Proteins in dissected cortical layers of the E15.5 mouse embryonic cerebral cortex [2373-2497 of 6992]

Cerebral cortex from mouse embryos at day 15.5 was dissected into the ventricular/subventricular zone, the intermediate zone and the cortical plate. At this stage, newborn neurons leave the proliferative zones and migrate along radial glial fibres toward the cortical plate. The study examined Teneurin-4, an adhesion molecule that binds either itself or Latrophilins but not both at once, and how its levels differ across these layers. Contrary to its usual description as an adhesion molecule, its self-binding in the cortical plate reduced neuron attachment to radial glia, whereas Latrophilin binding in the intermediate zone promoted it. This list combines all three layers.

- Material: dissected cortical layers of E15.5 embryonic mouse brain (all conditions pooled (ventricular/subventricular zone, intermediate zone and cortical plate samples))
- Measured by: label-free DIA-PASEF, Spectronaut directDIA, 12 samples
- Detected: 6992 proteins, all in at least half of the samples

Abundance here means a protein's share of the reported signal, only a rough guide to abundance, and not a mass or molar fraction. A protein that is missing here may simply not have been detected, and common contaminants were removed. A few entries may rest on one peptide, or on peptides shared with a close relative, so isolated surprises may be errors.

Vacuolar protein sorting-associated protein 45 (Vps45) [P97390]: 53 ppm; Opioid-binding protein/cell adhesion molecule-like (Opcml) [Q6DFY2]: 53 ppm; G-patch domain and KOW motifs-containing protein (Gpkow) [Q56A08]: 53 ppm; MAP/microtubule affinity-regulating kinase 3 (Mark3) [Q03141]: 53 ppm; Zinc finger RNA-binding protein (Zfr) [O88532]: 53 ppm; Host cell factor 2 (Hcfc2) [Q9D968]: 53 ppm; COMM domain-containing protein 10 (Commd10) [Q8JZY2]: 53 ppm; 17S U2 SnRNP complex component HTATSF1 (Htatsf1) [Q8BGC0]: 53 ppm; Epsin-1 (Epn1) [Q80VP1]: 53 ppm; Core histone macro-H2A.2 (Macroh2a2) [Q8CCK0]: 53 ppm; Beta-centractin (Actr1b) [Q8R5C5]: 53 ppm; Dual E2 ubiquitin-conjugating enzyme/E3 ubiquitin-protein ligase BIRC6 (Birc6) [O88738]: 53 ppm; AP2-associated protein kinase 1 (Aak1) [Q3UHJ0]: 53 ppm; Inositol hexakisphosphate and diphosphoinositol-pentakisphosphate kinase 2 (Ppip5k2) [Q6ZQB6]: 52 ppm; Squalene synthase (Fdft1) [P53798]: 52 ppm; ADP-ribosylation factor 2 (Arf2) [Q8BSL7]: 52 ppm.
Selenoprotein F (Selenof) [Q9ERR7]: 52 ppm; Putative E3 ubiquitin-protein ligase UBR7 (Ubr7) [Q8BU04]: 52 ppm; CAAX prenyl protease 1 homolog (Zmpste24) [Q80W54]: 52 ppm; Anaphase-promoting complex subunit 1 (Anapc1) [P53995]: 52 ppm; Lysosome-associated membrane glycoprotein 2 (Lamp2) [P17047]: 52 ppm; Phosphoenolpyruvate carboxykinase [GTP], mitochondrial (Pck2) [Q8BH04]: 52 ppm; Zinc finger MIZ domain-containing protein 1 (Zmiz1) [Q6P1E1]: 52 ppm; CaM kinase-like vesicle-associated protein (Camkv) [Q3UHL1]: 52 ppm; E3 ubiquitin-protein ligase ARIH1 (Arih1) [Q9Z1K5]: 52 ppm; Transcription elongation factor A protein-like 5 (Tceal5) [Q8CCT4]: 52 ppm; Protein MON2 homolog (Mon2) [Q80TL7]: 52 ppm; Receptor-type tyrosine-protein phosphatase S (Ptprs) [B0V2N1]: 52 ppm; Translin-associated protein X (Tsnax) [Q9QZE7]: 52 ppm; Large ribosomal subunit protein uL24m (Mrpl24) [Q9CQ06]: 52 ppm; Synergin gamma (Synrg) [Q5SV85]: 52 ppm; Cytoplasmic phosphatidylinositol transfer protein 1 (Pitpnc1) [Q8K4R4]: 52 ppm.
NADH dehydrogenase [ubiquinone] 1 alpha subcomplex subunit 3 (Ndufa3) [Q9CQ91]: 52 ppm; Pre-B-cell leukemia transcription factor 2 (Pbx2) [O35984]: 52 ppm; DNA-binding protein SATB2 (Satb2) [Q8VI24]: 52 ppm; Phosphatidate cytidylyltransferase, mitochondrial (Tamm41) [Q3TUH1]: 52 ppm; Splicing factor U2AF 35 kDa subunit (U2af1) [Q9D883]: 52 ppm; DCC-interacting protein 13-alpha (Appl1) [Q8K3H0]: 52 ppm; Protein deacetylase HDAC6 (Hdac6) [Q9Z2V5]: 52 ppm; Lipoamide acyltransferase component of branched-chain alpha-keto acid dehydrogenase complex, mitochondrial (Dbt) [P53395]: 52 ppm; DNA-directed RNA polymerases I and III subunit RPAC1 (Polr1c) [P52432]: 52 ppm; Gamma-tubulin complex component 2 (Tubgcp2) [Q921G8]: 52 ppm; H/ACA ribonucleoprotein complex subunit 1 (Gar1) [Q9CY66]: 52 ppm; Exocyst complex component 3 (Exoc3) [Q6KAR6]: 52 ppm; Zinc finger protein 428 (Znf428) [Q8C1M2]: 52 ppm; Coatomer subunit gamma-1 (Copg1) [Q9QZE5]: 52 ppm; Cleavage and polyadenylation specificity factor subunit 3 (Cpsf3) [Q9QXK7]: 51 ppm; X-ray repair cross-complementing protein 5 (Xrcc5) [P27641]: 51 ppm.
Exosome complex exonuclease RRP42 (Exosc7) [Q9D0M0]: 51 ppm; COP9 signalosome complex subunit 7a (Cops7a) [Q9CZ04]: 51 ppm; Ubiquitin-conjugating enzyme E2 H (Ube2h) [P62257]: 51 ppm; Protein Niban 2 (Niban2) [Q8R1F1]: 51 ppm; RNA-binding protein Musashi homolog 2 (Msi2) [Q920Q6]: 51 ppm; Synaptophysin (Syp) [Q62277]: 51 ppm; Autism susceptibility gene 2 protein homolog (Auts2) [A0A087WPF7]: 51 ppm; Ephrin type-B receptor 2 (Ephb2) [P54763]: 51 ppm; Cysteine protease (Atg4b) [A0A0R4J065]: 51 ppm; Thiosulfate sulfurtransferase (Tst) [P52196]: 51 ppm; NADPH:adrenodoxin oxidoreductase, mitochondrial (Fdxr) [Q61578]: 51 ppm; Protein tyrosine phosphatase type IVA 1 (Ptp4a1) [Q63739]: 51 ppm; Protein NDRG1 (Ndrg1) [Q62433]: 51 ppm; Actin-related protein 10 (Actr10) [Q9QZB7]: 51 ppm; Mitochondrial 10-formyltetrahydrofolate dehydrogenase (Aldh1l2) [Q8K009]: 51 ppm; Exosome complex component RRP41 (Exosc4) [Q921I9]: 51 ppm.
Enolase-phosphatase E1 (Enoph1) [Q8BGB7]: 51 ppm; Armadillo repeat-containing protein 1 (Armc1) [Q9D7A8]: 51 ppm; LIM domain-binding protein 1 (Ldb1) [P70662]: 51 ppm; Methyl-CpG-binding domain protein 3 (Mbd3) [Q9Z2D8]: 51 ppm; Pumilio homolog 3 (Pum3) [Q8BKS9]: 51 ppm; Myeloid-derived growth factor (Mydgf) [Q9CPT4]: 50 ppm; N-alpha-acetyltransferase 16, NatA auxiliary subunit (Naa16) [E9Q3U5]: 50 ppm; Cullin-4A (Cul4a) [Q3TCH7]: 50 ppm; Sphingomyelin phosphodiesterase 4 (Smpd4) [Q6ZPR5]: 50 ppm; Exosome complex component RRP45 (Exosc9) [Q9JHI7]: 50 ppm; Ribonuclease H2 subunit B (Rnaseh2b) [Q80ZV0]: 50 ppm; Sorting nexin-5 (Snx5) [Q9D8U8]: 50 ppm; Flotillin-2 (Flot2) [Q60634]: 50 ppm; CD2 antigen cytoplasmic tail-binding protein 2 (Cd2bp2) [Q9CWK3]: 50 ppm; AH receptor-interacting protein (Aip) [O08915]: 50 ppm; Septin-6 (Septin6) [Q9R1T4]: 50 ppm.
Serine/threonine-protein phosphatase 4 regulatory subunit 3B (Ppp4r3b) [Q922R5]: 50 ppm; WD repeat-containing protein 5 (Wdr5) [P61965]: 50 ppm; Ragulator complex protein LAMTOR5 (Lamtor5) [Q9D1L9]: 50 ppm; V-type proton ATPase subunit S1 (Atp6ap1) [Q9R1Q9]: 50 ppm; Cation-dependent mannose-6-phosphate receptor (M6pr) [P24668]: 50 ppm; Deoxynucleoside triphosphate triphosphohydrolase SAMHD1 (Samhd1) [Q60710]: 50 ppm; Histone-arginine methyltransferase CARM1 (Carm1) [Q9WVG6]: 50 ppm; SWI/SNF-related matrix-associated actin-dependent regulator of chromatin subfamily A member 5 (Smarca5) [Q91ZW3]: 50 ppm; Ribosome-binding protein 1 (Rrbp1) [Q99PL5]: 50 ppm; Arf-GAP domain and FG repeat-containing protein 1 (Agfg1) [Q8K2K6]: 50 ppm; Histone deacetylase complex subunit SAP18 (Sap18) [O55128]: 50 ppm; N-acylneuraminate cytidylyltransferase (Cmas) [Q99KK2]: 50 ppm; Mitochondrial import receptor subunit TOM34 (Tomm34) [Q9CYG7]: 50 ppm; ATPase MORC2A (Morc2a) [Q69ZX6]: 50 ppm; Cyclin-dependent kinase 6 (Cdk6) [Q64261]: 49 ppm; Zinc finger protein ubi-d4 (Dpf2) [Q61103]: 49 ppm.
E3 ubiquitin-protein ligase RNF185 (Rnf185) [Q91YT2]: 49 ppm; Adenylate kinase isoenzyme 6 (Ak6) [Q8VCP8]: 49 ppm; Cytosolic purine 5'-nucleotidase (Nt5c2) [Q3V1L4]: 49 ppm; Pleiotropic regulator 1 (Plrg1) [Q922V4]: 49 ppm; Eukaryotic translation initiation factor 1A, X-chromosomal (Eif1ax) [Q8BMJ3]: 49 ppm; Superkiller complex protein 2 (Skic2) [Q6NZR5]: 49 ppm; Tuftelin-interacting protein 11 (Tfip11) [Q9ERA6]: 49 ppm; Holocytochrome c-type synthase (Hccs) [P53702]: 49 ppm; Ubiquitin carboxyl-terminal hydrolase 11 (Usp11) [Q99K46]: 49 ppm; WASH complex subunit 5 (Washc5) [Q8C2E7]: 49 ppm; [Pyruvate dehydrogenase (acetyl-transferring)] kinase isozyme 3, mitochondrial (Pdk3) [Q922H2]: 49 ppm; Aldehyde dehydrogenase family 3 member A2 (Aldh3a2) [P47740]: 49 ppm; Replication factor C subunit 3 (Rfc3) [Q8R323]: 49 ppm; Glutaryl-CoA dehydrogenase, mitochondrial (Gcdh) [Q60759]: 49 ppm; 4-trimethylaminobutyraldehyde dehydrogenase (Aldh9a1) [Q9JLJ2]: 49 ppm; Cortactin-binding protein 2 (Cttnbp2) [B9EJA2]: 49 ppm.
DNA repair protein XRCC1 (Xrcc1) [Q60596]: 49 ppm; Zinc finger protein 609 (Znf609) [Q8BZ47]: 49 ppm; Exocyst complex component 4 (Exoc4) [O35382]: 49 ppm; Cdc42 effector protein 4 (Cdc42ep4) [Q9JM96]: 49 ppm; Pantothenate kinase 3 (Pank3) [Q8R2W9]: 49 ppm; Large ribosomal subunit protein mL63 (Mrpl57) [Q9CQF8]: 49 ppm; Actin-binding protein WASF2 (Wasf2) [Q8BH43]: 49 ppm; Anamorsin (Ciapin1) [Q8WTY4]: 49 ppm; Rab-like protein 6 (Rabl6) [Q5U3K5]: 49 ppm; Ribosomal protein S6 kinase alpha-5 (Rps6ka5) [Q8C050]: 49 ppm; Anaphase-promoting complex subunit 7 (Anapc7) [Q9WVM3]: 49 ppm; Tight junction protein 2 (Tjp2) [Q9Z0U1]: 49 ppm; Active breakpoint cluster region-related protein (Abr) [Q5SSL4]: 49 ppm.